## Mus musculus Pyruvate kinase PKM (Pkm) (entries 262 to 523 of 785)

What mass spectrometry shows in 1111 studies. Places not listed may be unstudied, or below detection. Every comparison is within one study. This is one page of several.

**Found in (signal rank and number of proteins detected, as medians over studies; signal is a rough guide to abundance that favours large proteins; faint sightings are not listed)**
- heart infarct border zone  no. 47 of 2900 (1 study)
- spleen  no. 70 of 6300 (12 studies, middle half 38 to 74)
- blood basophils  no. 54 of 3700 (1 study)
- colon epithelial cells  no. 61 of 4700 (5 studies, 4 to 340)
- bone marrow inflammatory monocytes  no. 74 of 6700 (1 study)
- lung  no. 65 of 5000 (21 studies, middle half 49 to 95)
- KP-1 cells  no. 56 of 3600 (1 study)
- seminal vesicle  no. 22 of 560 (1 study)
- cortical neurons  no. 65 of 4900 (9 studies, middle half 35 to 79)
- right ventricle  no. 64 of 4800 (4 studies, 40 to 82)
- peritoneal mast cells  no. 66 of 4700 (1 study)
- visceral adipose tissue  no. 77 of 6300 (2 studies, 75 to 79)
- gastric epithelial cells  no. 65 of 4400 (1 study)
- cortical GFP-negative cells  no. 63 of 3900 (2 studies, 50 to 76)
- reprogrammed hepatocytes  no. 63 of 3800 (1 study)
- Neuro-2a cells  no. 61 of 3500 (3 studies, 23 to 72)
- back skin dermis  no. 45 of 1900 (1 study)
- cortical astrocytes  no. 64 of 3900 (2 studies, 17 to 110)
- femur  no. 64 of 3700 (2 studies, 40 to 89)
- synovial fluid  no. 47 of 2000 (1 study)
- circle of Willis  no. 68 of 4000 (1 study)
- brain interstitial fluid  no. 25 of 510 (1 study)
- aortic arch  no. 46 of 1700 (3 studies, 41 to 52)
- superior mesenteric artery  no. 56 of 2400 (1 study)
- soleus muscle  no. 60 of 2700 (9 studies, middle half 56 to 69)
- pre-B cells  no. 64 of 3000 (2 studies, 15 to 110)
- hippocampal neurons  no. 100 of 7300 (2 studies, 17 to 190)
- back skin  no. 73 of 3600 (1 study)
- preMegE bone marrow progenitors  no. 80 of 4200 (1 study)
- sperm  no. 81 of 4200 (3 studies, 37 to 280)
- gonadal adipose tissue  no. 100 of 6400 (1 study)
- heart left ventricle  no. 64 of 2500 (8 studies, middle half 58 to 190)
- saliva  no. 67 of 2700 (1 study)
- colon tuft cells  no. 37 of 830 (1 study)
- colon enterocytes  no. 50 of 1500 (1 study)
- glomeruli  no. 140 of 9700 (1 study)
- dorsal root ganglion macrophages  no. 59 of 1900 (1 study)
- aorta  no. 72 of 2800 (6 studies, 31 to 300)
- Hoxb8 progenitor cells  no. 96 of 4800 (1 study)
- bone marrow myeloid cells  no. 24 of 300 (1 study)
- skin  no. 72 of 2600 (4 studies, 53 to 120)
- heart  no. 81 of 3300 (39 studies, middle half 57 to 110)
- forebrain excitatory neurons  no. 96 of 4700 (1 study)
- prostate  no. 84 of 3100 (2 studies, 69 to 99)
- C2C12 myotubes  no. 93 of 3800 (3 studies, 7 to 120)
- epididymal white adipose tissue  no. 100 of 4800 (5 studies, 41 to 120)
- intestinal epithelial cells  no. 130 of 7300 (1 study)
- colon absorptive progenitor cells  no. 63 of 1600 (1 study)
- ileum  no. 62 of 1600 (3 studies, 48 to 63)
- glomerular endothelial cells  no. 100 of 4000 (1 study)
- colon crypt stem cells  no. 65 of 1600 (1 study)
- monocytic MDSCs  no. 73 of 1900 (1 study)
- alveolar type 2 cells  no. 110 of 3700 (1 study)
- cardiomyocytes  no. 73 of 1600 (4 studies, 63 to 180)
- cornea  no. 58 of 1000 (2 studies, 52 to 65)
- glomerulus  no. 120 of 4200 (5 studies, 44 to 310)
- splenic red pulp macrophages  no. 150 of 6400 (1 study)
- intestinal juice  no. 36 of 360 (1 study)
- somatosensory cortex  no. 30 of 250 (1 study)
- cerebrospinal fluid  no. 58 of 900 (8 studies, middle half 46 to 70)
- kidney  no. 140 of 4800 (28 studies, middle half 91 to 220)
- small intestine epithelium  no. 130 of 4200 (2 studies, 120 to 130)
- pancreas  no. 170 of 7000 (3 studies, 44 to 240)
- kidney tubules  no. 160 of 6100 (2 studies, 130 to 190)
- colon secretory progenitor cells  no. 70 of 1100 (1 study)
- extensor digitorum longus muscle  no. 120 of 3400 (2 studies, 29 to 220)
- inhibitory forebrain neurons  no. 130 of 3800 (1 study)
- ileum (Mus musculus with Schistosoma mansoni)  no. 70 of 1100 (1 study)
- tendon  no. 100 of 2300 (3 studies, 13 to 170)
- skeletal muscle fibers  no. 84 of 1500 (3 studies, 59 to 150)
- cornea (Mus musculus with Homo sapiens)  no. 66 of 830 (1 study)
- colon epithelium (Mus musculus with Citrobacter rodentium)  no. 180 of 6300 (1 study)
- LSK hematopoietic stem and progenitor cells  no. 92 of 1500 (1 study)
- bone marrow stromal cells  no. 69 of 800 (1 study)
- cecal submucosal edema  no. 110 of 2100 (1 study)
- carotid artery  no. 43 of 300 (1 study)
- Hepa 1-6 cells  no. 200 of 6100 (2 studies, 24 to 370)
- alveolar macrophages  no. 160 of 4000 (1 study)
- mesangial cells  no. 150 of 3500 (1 study)
- spermatocytes  no. 220 of 7000 (1 study)
- periodontal ligament  no. 60 of 500 (1 study)
- trachea  no. 99 of 1300 (1 study)
- Paneth cells  no. 190 of 4600 (1 study)
- cerebral microvessels  no. 140 of 2300 (1 study)
- skeletal muscle endothelial cells  no. 82 of 810 (1 study)
- type II pneumocytes  no. 120 of 1600 (1 study)
- kidney cortex  no. 120 of 1700 (2 studies, 100 to 140)
- Paneth cells (Mus musculus with Salmonella enterica)  no. 200 of 4600 (1 study)
- small mesenteric artery  no. 99 of 1100 (1 study)
- tear fluid  no. 110 of 1300 (2 studies, 91 to 140)
- urinary catheter (Mus musculus with Enterococcus faecalis)  no. 37 of 140 (1 study)
- renal proximal tubule cells  no. 150 of 2000 (1 study)
- gonadal white adipose tissue  no. 100 of 1000 (1 study)
- intestinal dendritic cells  no. 78 of 580 (1 study)
- muscle-tendon junction  no. 190 of 3400 (1 study)
- round spermatids  no. 260 of 6100 (2 studies, 16 to 490)
- lung endothelial cells  no. 100 of 900 (1 study)
- humerus  no. 54 of 240 (1 study)
- lacrimal gland  no. 150 of 1500 (1 study)
- oral lavage  no. 56 of 200 (1 study)
- middle cerebral artery  no. 130 of 1100 (1 study)
- hippocampal graft (Homo sapiens with Mus musculus)  no. 370 of 7600 (1 study)
- ascites  no. 170 of 1500 (2 studies, 150 to 190)
- blood plasma (Mus musculus with Candida albicans)  no. 93 of 450 (1 study)
- amniotic fluid  no. 100 of 530 (1 study)
- preCFU-E bone marrow progenitors  no. 290 of 4400 (1 study)
- heart endothelial cells  no. 130 of 820 (1 study)
- feces (microbial community with Mus musculus)  no. 110 of 530 (2 studies, 49 to 170)
- pancreatic ductal adenocarcinoma xenograft (Homo sapiens with Mus musculus)  no. 280 of 2800 (1 study)
- seminal vesicle fluid  no. 130 of 530 (2 studies, 110 to 150)
- bronchoalveolar lavage fluid  no. 100 of 320 (5 studies, 42 to 150)
- intestinal crypts  no. 360 of 3800 (2 studies, 200 to 530)
- blood serum  no. 130 of 430 (6 studies, 68 to 220)
- flexor digitorum brevis muscle  no. 280 of 1700 (1 study)
- peripheral nerve  no. 380 of 2900 (1 study)
- cecal contents (microbial community with Mus musculus)  no. 300 of 1800 (1 study)
- blood plasma  no. 170 of 470 (16 studies, middle half 130 to 200)
- liver-recruited macrophages  no. 520 of 4600 (1 study)
- efferent mesenteric lymph  no. 150 of 350 (1 study)
- intestinal smooth muscle  no. 290 of 960 (1 study)
- hepatocytes  no. 860 of 6600 (3 studies, 460 to 1300)
- feces  no. 350 of 990 (1 study)
- liver  no. 750 of 4300 (87 studies, middle half 450 to 980)
- afferent mesenteric lymph  no. 210 of 330 (1 study)
- primary hepatocytes  no. 840 of 4900 (2 studies, 400 to 1300)
- urine  no. 330 of 640 (3 studies, 220 to 410)
- mammary xenograft tumor (Homo sapiens with Mus musculus)  no. 1200 of 8100 (1 study)
- intestinal villus  no. 500 of 1000 (1 study)
- intestinal crypt (Paneth cell-enriched)  no. 620 of 1000 (1 study)
- reticulocytes  no. 1100 of 2000 (1 study)
- bloodstream-form parasites (Trypanosoma brucei brucei with Mus musculus)  no. 2000 of 5300 (1 study)

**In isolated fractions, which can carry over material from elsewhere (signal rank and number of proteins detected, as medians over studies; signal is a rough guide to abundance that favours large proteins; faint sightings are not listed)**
- MIN6 cells, culture medium  no. 1 of 1100 (1 study)
- cancer-associated fibroblasts, culture medium  no. 2 of 3400 (1 study)
- C2C12 cells, cytoplasm  no. 3 of 6900 (1 study)
- retina photoreceptor segments, photoreceptor segments  no. 2 of 3000 (1 study)
- RAW264.7 osteoclast-like cells, extracellular vesicles  no. 1 of 610 (1 study)
- mesothelial cells, cytosol  no. 3 of 4200 (1 study)
- bone marrow-derived macrophages, extracellular vesicles  no. 2 of 830 (1 study)
- bone marrow, cytoplasm  no. 6 of 7300 (1 study)
- retina outer nuclear layer, outer nuclear layer  no. 4 of 3200 (1 study)
- skeletal muscle, soluble fraction  no. 4 of 3100 (1 study)
- RAW264.7 cells, culture medium  no. 2 of 680 (1 study)
- bone marrow-derived macrophages, culture medium  no. 3 of 1200 (1 study)
- small intestinal epithelial cells, cytosol  no. 7 of 4900 (1 study)
- gastrocnemius muscle, soluble fraction  no. 7 of 4300 (1 study)
- embryonic fibroblasts, cytoplasm  no. 5 of 2000 (1 study)
- hippocampus, P2 membrane fraction  no. 7 of 2900 (1 study)
- RAW264.7 cells, phagosomes  no. 7 of 2800 (1 study)
- Renca cells, extracellular vesicles  no. 4 of 840 (1 study)
- embryonic stem cells, cytosol  no. 8 of 3300 (1 study)
- MC38 cells, culture medium  no. 6 of 1800 (1 study)
- primary myoblasts, cytoplasm  no. 9 of 3800 (1 study)
- bone marrow neutrophils, neutrophil extracellular traps  no. 10 of 4600 (1 study)
- MH-S cells, extracellular vesicles  no. 10 of 4300 (1 study)
- skeletal muscle, cytosol  no. 6 of 1500 (1 study)
- bone marrow neutrophils, neutrophil extracellular traps (Mus musculus with SFTS virus)  no. 11 of 4200 (1 study)
- hepatic stellate cells, cytosol  no. 10 of 3100 (1 study)
- pancreatic cancer cells, culture medium  no. 10 of 2800 (1 study)
- brain, synaptoneurosomes  no. 13 of 4300 (1 study)
- TKE2 cells, extracellular vesicles  no. 7 of 1200 (1 study)
- embryonic fibroblasts, culture medium  no. 10 of 2300 (2 studies)
- hippocampus, cytosol  no. 21 of 7800 (1 study)
- spleen macrophages, culture medium  no. 4 of 280 (1 study)
- 4T1 cells, extracellular vesicles  no. 8 of 1100 (1 study)
- cerebral cortex, cytosol  no. 24 of 8200 (1 study)
- SCLC cells, extracellular vesicles  no. 13 of 2300 (1 study)
- cerebellum, synaptic membranes  no. 15 of 3000 (1 study)
- cortical neurons, axons  no. 11 of 1100 (1 study)
- Tm1 cells, culture medium  no. 10 of 940 (1 study)
- small intestine, extracellular vesicles  no. 11 of 900 (1 study)
- hippocampus, FACS-sorted mossy fiber synaptosomes  no. 19 of 2400 (1 study)
- brain, synaptic vesicles  no. 22 of 3100 (1 study)
- small intestinal epithelial cells, membranes  no. 32 of 6400 (1 study)
- 9091 pancreatic cancer cells, culture medium  no. 21 of 2700 (1 study)
- stem cells, chromatin  no. 27 of 4300 (1 study)
- cytotoxic T cells, extracellular vesicles  no. 14 of 1100 (2 studies, 8 to 19)
- cerebral cortex, synaptosomes  no. 34 of 6400 (2 studies, 33 to 35)
- iKras PDAC cells, OOPS organic phase  no. 22 of 2600 (1 study)
- E0771 LM2 cells, plasma membrane  no. 26 of 3300 (1 study)
- embryonic fibroblasts, membranes  no. 28 of 3700 (1 study)
- cerebral cortex, synaptoneurosomes  no. 34 of 5500 (2 studies, 24 to 44)
- brain endothelial cells, culture medium  no. 21 of 2000 (1 study)
- T-cell blasts, T-cell immunological synaptosomes  no. 27 of 3300 (1 study)
- hippocampus, soluble fraction  no. 18 of 1500 (1 study)
- synaptosomes  no. 23 of 2300 (2 studies)
- gonadal white adipocytes, culture medium  no. 40 of 6900 (1 study)
- 8661 pancreatic cancer cells, culture medium  no. 25 of 2600 (1 study)
- Melan-a cells, culture medium  no. 15 of 850 (1 study)
- striatum, crude synaptosomes  no. 15 of 830 (1 study)
- hippocampus, synaptosomes  no. 34 of 3900 (6 studies, 8 to 93)
- striatum synaptosomes, synaptosomes  no. 27 of 2500 (1 study)
- 3T3-J2 fibroblasts, culture medium  no. 18 of 1100 (1 study)
- cortical neurons, membranes  no. 24 of 1900 (1 study)
- cortical neuron neurites, neurites  no. 37 of 4500 (1 study)
- dermal microvascular endothelial cells, extracellular vesicles  no. 32 of 3300 (1 study)
- striatum, extracellular vesicles  no. 16 of 790 (1 study)
- MIN6 cells, extracellular vesicles  no. 19 of 1100 (1 study)
- brain and spinal cord, myelin  no. 39 of 4400 (1 study)
- fibroblasts, culture medium  no. 26 of 1900 (2 studies, 22 to 30)
- astrocytes, culture medium  no. 35 of 3400 (1 study)
- mast cells, secretome  no. 11 of 340 (1 study)
- frontal cortex, synaptosomes  no. 33 of 3000 (1 study)
- brain, amyloid plaques  no. 15 of 610 (1 study)
- intestinal organoids, mitochondria  no. 32 of 2700 (1 study)
- cerebellar neurons, axons  no. 21 of 1100 (1 study)
- hippocampus, senile plaques  no. 10 of 250 (1 study)
- C2C12 myotubes, culture medium  no. 23 of 1200 (1 study)
- bone marrow, membranes  no. 61 of 8500 (1 study)
- cytotoxic T cells, culture medium  no. 22 of 1000 (1 study)
- striatum, synaptosomes  no. 45 of 4300 (2 studies, 31 to 59)
- brain, ribosomes  no. 13 of 340 (1 study)
- pancreatic cancer cell lines, culture medium  no. 18 of 650 (1 study)
- brain, mitochondria  no. 35 of 2400 (3 studies, 24 to 210)
- 4T1 cells, small extracellular vesicles  no. 42 of 3300 (2 studies, 20 to 63)
- heart left ventricle, soluble fraction  no. 45 of 3800 (1 study)
- spinal cord, insoluble fraction  no. 45 of 3800 (1 study)
- cortical neuron soma, soma  no. 56 of 5800 (1 study)
- cortical cultures, culture medium (Mus musculus with Human alphaherpesvirus 1)  no. 38 of 2600 (1 study)
- Neuro-2a cells, soluble fraction  no. 27 of 1300 (1 study)
- 4T1 cells, big extracellular vesicles  no. 19 of 620 (1 study)
- brain endothelial cells, extracellular vesicles  no. 54 of 4900 (1 study)
- epiblast stem cells, chromatin  no. 49 of 4000 (1 study)
- mesothelial cells, membranes  no. 62 of 6000 (1 study)
- inferior colliculus, synaptosome-enriched P2 fraction  no. 61 of 4700 (1 study)
- pancreas, soluble fraction  no. 57 of 4000 (1 study)
- hippocampus, plaque penumbra 2  no. 19 of 440 (1 study)
- dermal fibroblasts, culture medium  no. 21 of 510 (3 studies, 20 to 31)
- mast cell intracellular traps, secretome  no. 20 of 440 (1 study)
- B16-F1 cells, extracellular vesicles  no. 37 of 1500 (1 study)
- cultured cancer cell lines, extracellular vesicles  no. 37 of 1400 (1 study)
- brain, synaptosomes  no. 43 of 1800 (1 study)
- cortical cultures, culture medium  no. 51 of 2500 (1 study)
- hippocampus, plaque penumbra 1  no. 21 of 360 (1 study)
- skeletal muscle, insoluble fraction  no. 48 of 1800 (1 study)
- hippocampus, autophagic vesicles  no. 50 of 1800 (1 study)
- lung, soluble fraction  no. 51 of 1900 (1 study)
- striatum, synaptic membranes  no. 61 of 2700 (2 studies, 46 to 76)
- striatum, synaptic mitochondria  no. 38 of 1000 (1 study)
- Melan-A cells, extracellular vesicles  no. 35 of 830 (1 study)
- mouse embryonic fibroblasts, extracellular vesicles  no. 24 of 380 (1 study)
- RAW264.7 cells, extracellular vesicles  no. 38 of 930 (1 study)
- brain, extracellular vesicles  no. 46 of 1300 (5 studies, 18 to 140)
- T cells, extracellular vesicles  no. 32 of 620 (1 study)
- lung, nuclear extract  no. 120 of 7400 (1 study)
- 4T1 cells, microvesicles  no. 29 of 460 (1 study)
- urinary bladder, integral membranes  no. 60 of 1800 (1 study)
- B16-F1R2 cells, extracellular vesicles  no. 55 of 1500 (1 study)
- brain, membranes  no. 86 of 3700 (4 studies, 12 to 98)
- T-cell blasts, exosomes  no. 79 of 3100 (1 study)
- triceps brachii muscle, soluble fraction  no. 38 of 720 (1 study)
- skeletal muscle, integral membranes  no. 47 of 1100 (1 study)
- pancreatic stellate cells, culture medium  no. 23 of 260 (1 study)
- HCA1 hepatocellular carcinoma cells, extracellular vesicles  no. 34 of 560 (1 study)
- skeletal muscle, myofibrillar fraction  no. 47 of 1100 (1 study)
- RAW264.7 cells, exosomes  no. 41 of 790 (1 study)
- retina, membranes  no. 76 of 2600 (2 studies, 7 to 150)
- pancreatic cancer cells, cell surface  no. 37 of 590 (1 study)
- GT1-7 cells, mitochondria  no. 90 of 3400 (1 study)
- 67NR cells, extracellular vesicles  no. 35 of 510 (1 study)
- lens, membranes  no. 28 of 330 (1 study)
- B16-F10 cells, extracellular vesicles  no. 64 of 1400 (2 studies, 40 to 88)
- forebrain, integral membranes  no. 75 of 1900 (1 study)